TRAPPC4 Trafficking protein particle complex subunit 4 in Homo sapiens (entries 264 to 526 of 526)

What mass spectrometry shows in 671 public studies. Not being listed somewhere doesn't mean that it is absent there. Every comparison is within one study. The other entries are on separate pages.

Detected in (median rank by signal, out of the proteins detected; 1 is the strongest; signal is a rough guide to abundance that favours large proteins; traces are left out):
HPAF-II cells	no. 2700 of 4900 (1 study)
A375 cells	no. 3100 of 6200 (9 studies, middle half 2300 to 3300)
SK-N-BE(2)-C cells	no. 2700 of 4700 (1 study)
mature monocyte-derived dendritic cells	no. 2400 of 3800 (1 study)
induced hepatocytes	no. 3000 of 5900 (1 study)
synovial membrane	no. 3300 of 7000 (1 study)
temporal lobe	no. 2400 of 3800 (1 study)
monocyte-derived mature dendritic cells	no. 2400 of 3900 (1 study)
liver sinusoidal endothelial cells	no. 3200 of 6800 (1 study)
T-REx-293 cells	no. 3700 of 8900 (1 study)
KCNR cells	no. 3700 of 8700 (1 study)
SNU-C5 cells	no. 3500 of 8000 (1 study)
tumor pericytes	no. 2900 of 5600 (1 study)
HaCaT cells	no. 3700 of 9000 (2 studies, 3600 to 3800)
breast tumor	no. 2700 of 4600 (3 studies, 2200 to 3200)
low-grade serous ovarian cancer cells	no. 2300 of 3400 (1 study)
organotypic epidermis	no. 3200 of 6700 (1 study)
skull	no. 2600 of 4200 (2 studies, 2200 to 3000)
aortic endothelial cells	no. 3700 of 8600 (1 study)
kidney endothelial cells	no. 3700 of 8500 (1 study)
ovarian clear cell carcinoma cells	no. 3100 of 6100 (1 study)
transplanted colon organoids	no. 2700 of 4700 (1 study)
stem cell-derived cerebral organoids	no. 3000 of 5600 (1 study)
Panc-1 cells	no. 3200 of 6600 (5 studies, 2100 to 3800)
bone marrow plasma cells	no. 3100 of 5900 (1 study)
A549 cells (Homo sapiens with Influenza B virus)	no. 2900 of 5300 (1 study)
osteosarcoma cells	no. 3400 of 7100 (1 study)
skin-derived mast cells	no. 2600 of 4100 (1 study)
fibroblasts	no. 3200 of 6200 (2 studies, 2100 to 4200)
Capan-2 cells	no. 2800 of 4900 (1 study)
cortical organoids	no. 2800 of 4900 (3 studies, 2400 to 3200)
keratinocytes	no. 2800 of 4900 (1 study)
pancreatic cancer cells	no. 3400 of 7000 (2 studies, 2800 to 4000)
A673 cells	no. 3100 of 5900 (2 studies, 2900 to 3300)
MDA-MB-468 cells	no. 3200 of 6200 (4 studies, 2500 to 3600)
HMEC-1 cells	no. 2300 of 3300 (1 study)
SK-MEL-2 cells	no. 3600 of 8000 (1 study)
colorectal cancer organoids	no. 3200 of 6400 (1 study)
Ewing sarcoma cells	no. 3500 of 7300 (1 study)
RKO cells	no. 3400 of 7000 (3 studies, 2800 to 4300)
HFFF2 cells	no. 3300 of 6700 (1 study)
mesangial cells	no. 3400 of 6800 (1 study)
OV81.2 cells	no. 3500 of 7200 (1 study)
hippocampus	no. 2800 of 4700 (2 studies)
naive pluripotent stem cells	no. 2700 of 4300 (1 study)
BLM cells	no. 3600 of 7700 (1 study)
skin	no. 3000 of 5200 (3 studies, 1900 to 3300)
myocardium	no. 3200 of 6000 (1 study)
mature monocyte-derived dendritic cells (Homo sapiens with human herpesvirus 1)	no. 2500 of 3800 (1 study)
brain organoids (Homo sapiens with Oropouche virus)	no. 3000 of 5200 (1 study)
SK-MEL-147 cells	no. 3700 of 8000 (1 study)
pluripotent stem cells	no. 3100 of 5600 (1 study)
HFFF-TERT fibroblasts	no. 3300 of 6400 (2 studies, 2200 to 4400)
AC16 cells	no. 3300 of 6500 (2 studies, 2700 to 4000)
SH-SY5Y cells	no. 3600 of 7500 (11 studies, middle half 3000 to 4100)
MEL202 R625G-DEG cells	no. 3700 of 7900 (1 study)
heart	no. 2700 of 4300 (2 studies, 2700 to 2800)
A549-hACE2 cells	no. 3400 of 6700 (1 study)
NCI-H1568 cells	no. 3500 of 7200 (1 study)
giant cell tumor of bone cells	no. 3500 of 7000 (1 study)
lung tumor	no. 3500 of 6800 (2 studies, 2700 to 4200)
HFFF-TERT fibroblasts (Homo sapiens with Vaccinia virus)	no. 3400 of 6500 (2 studies, 2200 to 4500)
stem cell-derived islets	no. 2900 of 4700 (1 study)
monocyte-derived mature dendritic cells (Homo sapiens with Human alphaherpesvirus 1)	no. 2600 of 3900 (1 study)
OKF6/TERT1 cells	no. 2700 of 4100 (1 study)
TT cells	no. 3800 of 8100 (1 study)
Merkel cell carcinoma xenograft tumor (Homo sapiens with Mus musculus)	no. 4400 of 11000 (1 study)
LPS141 cells	no. 3800 of 8200 (1 study)
HFF-1 cells	no. 3100 of 5400 (3 studies, 1500 to 3700)
occipital artery	no. 2700 of 4200 (1 study)
prostate cancer organoids	no. 3600 of 7100 (1 study)
A375R cells	no. 3200 of 5600 (1 study)
astrocytes	no. 2900 of 4800 (2 studies, 2500 to 3300)
SW620 cells	no. 3500 of 6800 (3 studies, 3100 to 3700)
HT-29 cells	no. 4100 of 9100 (3 studies, 3700 to 4200)
jejunal mucosa	no. 3400 of 6400 (1 study)
CHME3 cells	no. 2600 of 3800 (1 study)
iPSC-derived cardiomyocyte differentiation culture	no. 2800 of 4400 (1 study)
SW1990 cells	no. 3600 of 7000 (1 study)
A549-hACE2 cells (Homo sapiens with Severe acute respiratory syndrome coronavirus 2)	no. 3500 of 6700 (1 study)
embryoid bodies	no. 3700 of 7200 (1 study)
monocyte-derived mature dendritic cells (Homo sapiens with Human alphaherpesvirus 2)	no. 2700 of 3900 (1 study)
colon mucosa	no. 3000 of 4900 (1 study)
ChiPS4 cells	no. 2700 of 3900 (1 study)
KM12 cells	no. 3600 of 6700 (1 study)
Caco-2 cells (Homo sapiens with Severe acute respiratory syndrome coronavirus 2)	no. 3100 of 4900 (3 studies, 3000 to 4100)
breast	no. 3500 of 6600 (2 studies, 3500 to 3600)
BT-20 cells	no. 3400 of 6000 (2 studies, 2100 to 4700)
iPSC-derived astrocytes	no. 3700 of 6900 (2 studies, 3500 to 3800)
iPSC-derived cardiac cells	no. 3600 of 6800 (1 study)
granulosa cells	no. 3300 of 5700 (1 study)
esophagus	no. 3400 of 5900 (2 studies, 3200 to 3600)
U937 cells	no. 3500 of 6400 (3 studies, 2500 to 3600)
A431 cells	no. 4000 of 8000 (2 studies, 3900 to 4000)
A549 cells (Homo sapiens with Severe acute respiratory syndrome coronavirus 2)	no. 3400 of 6000 (2 studies, 2900 to 4000)
iPSC-derived retinal pigment epithelium	no. 3900 of 7600 (1 study)
OCI-AML3 cells	no. 2900 of 4300 (1 study)
A549 cells (Homo sapiens with Simian adenovirus Y25 with Severe acute respiratory syndrome coronavirus 2)	no. 3600 of 6400 (1 study)
heart left ventricle	no. 3700 of 6800 (2 studies, 3400 to 4000)
BE(2)-C cells	no. 3800 of 7400 (1 study)
JeKo-1 cells	no. 3300 of 5500 (1 study)
Calu-3 cells	no. 3900 of 7400 (2 studies, 3000 to 4700)
OECM-1 cells	no. 3700 of 6700 (1 study)
THP-1 cells (Homo sapiens with Semliki Forest virus)	no. 3200 of 4900 (1 study)
colon cancer cells	no. 3500 of 6100 (1 study)
LM2 cells	no. 3900 of 7400 (1 study)
CD4+CCR6+ T cells	no. 3200 of 5000 (1 study)
Huh7 cells (Homo sapiens with Severe acute respiratory syndrome coronavirus 2)	no. 4000 of 7600 (1 study)
Huh7 cells	no. 4000 of 7600 (7 studies, 1900 to 6400)
MRC-5 cells	no. 3500 of 5900 (1 study)
K029A cells	no. 3700 of 6600 (1 study)
midbrain organoids	no. 3600 of 6300 (1 study)
iPSC-derived astrocytes (Homo sapiens with JC polyomavirus)	no. 4000 of 7600 (1 study)
Ishikawa cells	no. 3800 of 6800 (1 study)
MOLT-4 cells	no. 3600 of 6100 (1 study)
HPNE cells	no. 3200 of 4900 (1 study)
kidney tubules	no. 3200 of 5000 (1 study)
EA.hy926 cells	no. 4100 of 7900 (2 studies, 3800 to 4400)
U1 cells (Homo sapiens with Human immunodeficiency virus 1)	no. 3700 of 6400 (1 study)
SK-BR-3 cells	no. 3500 of 5600 (1 study)
SUM159PT cells	no. 3500 of 5600 (5 studies, 2900 to 4700)
anterior lens capsule	no. 3400 of 5500 (1 study)
MRC-5 cells (Homo sapiens with Simian adenovirus Y25 with Severe acute respiratory syndrome coronavirus 2)	no. 3600 of 5900 (1 study)
colon	no. 3600 of 5800 (2 studies, 2500 to 4700)
ovarian tumor	no. 4000 of 7300 (3 studies, 3600 to 4200)
peripheral blood AML blasts	no. 3500 of 5500 (1 study)
NCI-H292 cells	no. 3600 of 6000 (1 study)
astrocytes (Homo sapiens with Severe acute respiratory syndrome coronavirus 2)	no. 3500 of 5600 (1 study)
EGI-1 cells	no. 3600 of 5800 (1 study)
pericytes	no. 3800 of 6500 (1 study)
NALM-6 cells	no. 4300 of 8100 (1 study)
liver	no. 3500 of 5400 (8 studies, middle half 3100 to 3900)
D283 Med cells	no. 4700 of 9600 (1 study)
MEG-01 cells	no. 4100 of 7300 (2 studies, 3600 to 4600)
synovial fibroblasts	no. 3700 of 6000 (1 study)
HEL cells	no. 3500 of 5500 (1 study)
Caco-2 cells	no. 3600 of 5700 (4 studies, 2700 to 4400)
astrocytes (Homo sapiens with Human immunodeficiency virus 1 with Severe acute respiratory syndrome coronavirus 2)	no. 3600 of 5600 (1 study)
retinal pigment epithelium	no. 4100 of 7100 (1 study)
H441 cells	no. 4200 of 7700 (2 studies, 4000 to 4500)
U-87 MG cells	no. 4300 of 7900 (2 studies, 4100 to 4500)
KYSE-270 cells	no. 4400 of 8300 (1 study)
iPSC-derived midbrain progenitor cells	no. 4000 of 6700 (1 study)
A549-ACE2 cells	no. 3700 of 5700 (2 studies, 3400 to 4000)
liver spheroids	no. 3800 of 5900 (1 study)
1321N1 cells	no. 5100 of 11000 (1 study)
intestinal epithelial cell monolayers	no. 3600 of 5500 (1 study)
peripheral blood leukemia cells	no. 3700 of 5600 (3 studies)
LGG275 astrocytoma cells	no. 3600 of 5300 (1 study)
HFF-1 cells (Homo sapiens with Human betaherpesvirus 5)	no. 3500 of 5100 (1 study)
LNCaP AI cells	no. 4100 of 6700 (1 study)
fibroblasts (Homo sapiens with human cytomegalovirus)	no. 4100 of 6600 (1 study)
SK-MEL-28 cells	no. 5200 of 11000 (1 study)
SET-2 cells	no. 3900 of 5900 (1 study)
bone marrow mesenchymal stromal cells	no. 3900 of 5800 (1 study)
soleus muscle	no. 3800 of 5800 (1 study)
A549-ACE2 cells (Homo sapiens with Severe acute respiratory syndrome coronavirus 2)	no. 3900 of 5700 (2 studies, 3500 to 4200)
Huh7 cells (Homo sapiens with MERS coronavirus)	no. 4200 of 6900 (1 study)
pancreatic neuroendocrine neoplasm	no. 4300 of 7000 (1 study)
LS180 cells	no. 5300 of 11000 (1 study)
SK-N-BE(2) cells (Homo sapiens with Human alphaherpesvirus 3)	no. 3800 of 5600 (1 study)
pericytes (Homo sapiens with Human immunodeficiency virus 1 with Severe acute respiratory syndrome coronavirus 2)	no. 4200 of 6500 (1 study)
HUVEC-CS cells	no. 4000 of 5900 (1 study)
SD-1 cells	no. 3900 of 5700 (1 study)
SNU-423 cells	no. 4200 of 6600 (1 study)
enteroids	no. 4100 of 6300 (1 study)
A-498 cells	no. 4500 of 7400 (1 study)
EOL-1 cells	no. 4000 of 5900 (1 study)
Hep3B2.1-7 cells	no. 4300 of 6600 (1 study)
OVCAR-8 cells	no. 4300 of 6600 (1 study)
kidney cortex	no. 4100 of 6200 (1 study)
NCI-H929 cells	no. 4900 of 8500 (1 study)
1BR3-hTERT cells	no. 4600 of 7400 (1 study)
UT-7 cells	no. 4100 of 5900 (1 study)
pericytes (Homo sapiens with Severe acute respiratory syndrome coronavirus 2)	no. 4300 of 6500 (1 study)
cultured adipocytes	no. 4200 of 6000 (1 study)
SKOV3-IP1 cells	no. 4300 of 6300 (1 study)
VL-17A cells	no. 4200 of 6100 (1 study)
KG-1 cells	no. 4200 of 6000 (1 study)
GSC456 glioblastoma stem cells	no. 4600 of 7000 (1 study)
SU.86.86 cells	no. 4900 of 7900 (1 study)
thoracic aorta	no. 4600 of 6800 (1 study)
cultured breast cell line	no. 4600 of 6900 (1 study)
JJN-3 cells	no. 5200 of 8400 (1 study)
hippocampal graft (Homo sapiens with Mus musculus)	no. 4900 of 7600 (1 study)
KBM-7 cells	no. 4900 of 7500 (1 study)
MFM223 and MDA-MB-231 cells	no. 4800 of 6900 (1 study)
EBC-1 cells	no. 4900 of 7100 (1 study)
Flp-In T-REx 293 cells	no. 5300 of 8300 (1 study)
QBI-293 cells	no. 4800 of 7000 (1 study)
urothelial cells (Homo sapiens with BK polyomavirus)	no. 5200 of 7500 (1 study)

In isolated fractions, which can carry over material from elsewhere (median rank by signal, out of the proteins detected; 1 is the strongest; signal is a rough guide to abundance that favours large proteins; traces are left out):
foreskin fibroblasts, cytoplasm	no. 1600 of 5900 (1 study)
engineered vascular tissue, ECM-enriched extract (guanidine)	no. 2100 of 7800 (1 study)
IMR-90 cells, soluble fraction	no. 2100 of 7100 (1 study)
A549 cells, early endosomes (Homo sapiens with Influenza A virus)	no. 2100 of 7400 (1 study)

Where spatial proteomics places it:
cytosol (UniProt gives postsynaptic cell membrane and Golgi)	NCI-H2009 cells, SGBS preadipocytes
cytosol, including cytoskeleton (UniProt gives postsynaptic cell membrane and Golgi)	MCF7 cells, NCI-H322 cells

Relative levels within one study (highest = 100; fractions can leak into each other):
T47D cells 100, HCC1143 cells 70, MCF7 cells 70, MDA-MB-157 cells 67, down to HCC1419 cells 53
Kupffer cells 100, hepatic stellate cells 39, liver sinusoidal endothelial cells 33, hepatocytes 5
COR-L24 cells 100, TT cells 88, KYSE-270 cells 54, SU.86.86 cells 40
RPE1 cells 100, HEK293T cells 93, HCT116 cells 60, U2OS cells 54
HepG2 cells 100, PLC/PRF/5 cells 82, HLF cells 80, HuH-1 cells 76, down to Huh7 cells 40
HPAC cells 100, PANC-1 cells 92, AsPC-1 cells 88, MIA PaCa-2 cells 87, down to SW1990 cells 37
HepG2 cells 100, PLC/PRF/5 cells 82, HLF cells 79, HuH-1 cells 76, down to PH5CH-LTm cells 34

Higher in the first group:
22Rv1 prostate cancer cells vs benign RWPE-1 cells, both in MEM [human 22Rv1 prostate cancer cells vs human RWPE-1 benign prostate epithelial cells]: 2x (n=3)
cortical organoids (IDMA medium) vs undifferentiated iPSCs [10-week cortical organoids differentiated from human induced pluripotent stem cells vs human induced pluripotent stem cells (UCLiOO017-A-1 line)]: 1.6x (n=3)
neoplastic parenchyma vs histologically healthy acinar parenchyma [microdissected parenchymal regions of pancreas from pancreatic ductal adenocarcinoma patients]: 3x (n=9)
heat shock vs control [crude chromatin fraction of human HEK293 cells]: 2.2x (n=3)
heat shock followed by recovery vs control [crude chromatin fraction of human HEK293 cells]: 2x (n=3)
HNF4A DNA-binding domain deletion vs wild type, at day 9 [hepatic progenitor cells (day 9 of differentiation) derived from human embryonic stem cells]: 1.6x (n=4)
induced hepatocytes vs iPSCs, both control [induced hepatocytes differentiated from human iPSCs in culture vs human induced pluripotent stem cells]: 1.5x (n=5)
Ngn2-induced neurons (18 days) vs hiPSCs [human hiPSC-derived Ngn2-induced neurons vs human hiPSCs]: 1.9x (n=2)
day 10 vs day 0 of neuronal differentiation [H9 human embryonic stem cells differentiating into induced neurons by NGN2 induction]: 1.3x (n=2)
day 12 vs day 0 of neuronal differentiation [H9 human embryonic stem cells differentiating into induced neurons by NGN2 induction]: 1.3x (n=2)
day 7 of neuronal induction vs undifferentiated iPSCs [human iPSC-derived cells carrying doxycycline-inducible NGN2, cultured feeder-free]: 1.7x (n=3)
day 7 of neuronal differentiation vs undifferentiated iPSCs [human KOLF2.1J iPSCs differentiated into neurons in culture]: 1.7x (n=5)
day 10 of neuronal differentiation vs undifferentiated iPSCs [human KOLF2.1J iPSCs differentiated into neurons in culture]: 1.9x (n=5)
day 14 of neuronal differentiation vs undifferentiated iPSCs [human KOLF2.1J iPSCs differentiated into neurons in culture]: 1.8x (n=5)
day 21 of neuronal differentiation vs undifferentiated iPSCs [human KOLF2.1J iPSCs differentiated into neurons in culture]: 1.8x (n=5)
day 28 of neuronal differentiation vs undifferentiated iPSCs [human KOLF2.1J iPSCs differentiated into neurons in culture]: 1.5x (n=5)
day 5 vs day 3 of doxycycline-induced NGN3 differentiation [human NGN3-inducible iPSC-derived neurons (NGN3m line) differentiated in culture]: 1.7x (n=3)
activation for 18 h vs unstimulated [human Jurkat T cells]: 1.5x (n=3)
chronic BRAF-inhibitor resistant vs parental, both DMSO-treated [human K029A melanoma cells]: 1.4x (n=3)
imatinib-resistant ImR vs parental K562, both drug-free [human K562 chronic myeloid leukemia cells and their imatinib-resistant derivative ImR]: 1.4x (n=4)
MALAT1 knockdown vs negative control [human LM3 hepatocellular carcinoma cells]: quantified only in MALAT1 knockdown (n=3)
palbociclib (7 days) vs DMSO, in serum-containing medium [human MDA-MB-231 breast cancer cells]: 1.3x (n=2)
palbociclib (7 days) vs DMSO, serum-free medium for the last 24 h [human MDA-MB-231 breast cancer cells]: 1.3x (n=3)
formalin-fixed paraffin-embedded vs fresh frozen preservation [WHO grade I meningioma tumour tissue from patients]: 2.3x (n=8)
PC3 prostate cancer cells vs benign RWPE-1 cells, both in MEM [human PC3 prostate cancer cells vs human RWPE-1 benign prostate epithelial cells]: 1.7x (n=3)
2 days after wounding vs 1 day after wounding [full-thickness skin biopsies from leg wounds of healthy older adults]: 1.4x (n=14)
periprosthetic joint infection vs non-infectious arthroplasty failure [sonicate fluid from arthroplasty components removed at revision surgery from people]: 1.7x (n=24)
PMA-differentiated M0 macrophages vs undifferentiated THP-1 monocytes [PMA-differentiated human THP-1 macrophages vs human THP-1 cells]: 1.5x (n=3)
2% DMSO vs N2B27 medium without DMSO [human naive pluripotent stem cells differentiated in 2D culture toward trophectoderm]: 1.6x

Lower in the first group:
vemurafenib (24 h) vs untreated [human A375 melanoma cells]: 1.5x (n=3)
CR-1-31-B (10 nM, 36 h) vs DMSO [BRAF-inhibitor-resistant human A375R melanoma cells selected with PLX4032]: 1.6x (n=4)
PR8 virus with NS1 F103/M106 infection vs mock [human A549 cells]: 1.6x (n=6)
EBV infection (4 days) vs uninfected [primary B cells isolated from human peripheral blood and cultured]: 2x (n=3)
EBV infection (7 days) vs uninfected [primary B cells isolated from human peripheral blood and cultured]: 2.1x (n=3)
EBV infection (14 days) vs uninfected [primary B cells isolated from human peripheral blood and cultured]: 1.8x (n=3)
urban particulate matter (125 µg/mL, 24 h) vs unexposed [cytoplasmic fraction of human BEAS-2B bronchial epithelial cells]: 4.5x (n=3)
indisulam (24 h) vs DMSO [human HCT116 cells]: 1.5x (n=6)
AAV5 triple transfection (72 h) vs mock transfection [human FreeStyle 293-F (HEK293) suspension cells]: 1.5x (n=3)
hypoxia (1% O2, 1 week) vs normoxia (21% O2) [human HEK293 wild-type cells]: 1.7x (n=3)
doxycycline-induced SPG7 E409Q vs uninduced (DMSO) [human HEK cells with inducible His-tagged SPG7]: 1.6x (n=5)
day 7 of differentiation vs day 0 iPSCs [human Ff-I01 iPSCs differentiated into hepatocyte-like cells in 2D culture]: 1.6x (n=3)
day 9 of differentiation vs day 0 iPSCs [human Ff-I01 iPSCs differentiated into hepatocyte-like cells in 2D culture]: 1.5x (n=3)
day 11 of differentiation vs day 0 iPSCs [human Ff-I01 iPSCs differentiated into hepatocyte-like cells in 2D culture]: 2.2x (n=3)
day 13 of differentiation vs day 0 iPSCs [human Ff-I01 iPSCs differentiated into hepatocyte-like cells in 2D culture]: 2.4x (n=3); this study has 2 more such comparisons
pitavastatin (24 h) vs DMSO, in BRAF-inhibitor resistant cells [human K029A melanoma cells]: 1.3x (n=3)
compound T (48 h) vs DMSO [human LNCaP cells]: 1.8x (n=3)
wild-type CXCR4 overexpression vs control [human MDA-MB-231 breast cancer cells]: 1.8x (n=3)
compound T (48 h) vs DMSO [human PC3 cells]: 1.5x (n=3)
500 nM decitabine vs untreated [human SKOV3-IP1 ovarian cancer cells]: 1.9x (n=3)
temozolomide for 6 days vs untreated [human U251 glioblastoma cells under continuous temozolomide treatment]: 1.8x (n=5)
CPSF6 knockdown vs non-silencing control, both at 39 °C [human U-2 OS osteosarcoma cells]: 1.7x (n=4)
reconditioning with whole blood vs decellularized [tissue-engineered human veins]: 1.3x (n=15)

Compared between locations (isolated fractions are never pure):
nucleus vs cytosol, resting cells [Homo sapiens CD4+ T cells]: 1.7x lower (n=3)
membrane/organelle fraction vs cytosol, resting cells [Homo sapiens CD4+ T cells]: 2.4x lower (n=3)
HCT116 vs HCT15 cells, both with BSA vehicle [Homo sapiens]: 1.6x lower (n=6)
hepatic stellate cells vs hepatocytes [Homo sapiens]: 8.2x higher (n=3)
HepG2 cells vs PH5CH hepatocytes [Homo sapiens]: 2.1x higher (n=3)
liver sinusoidal endothelial cells vs hepatocytes [Homo sapiens]: 6.7x higher (n=3)
islets vs exocrine tissue, non-pregnant [Homo sapiens]: 1.5x higher (n=6)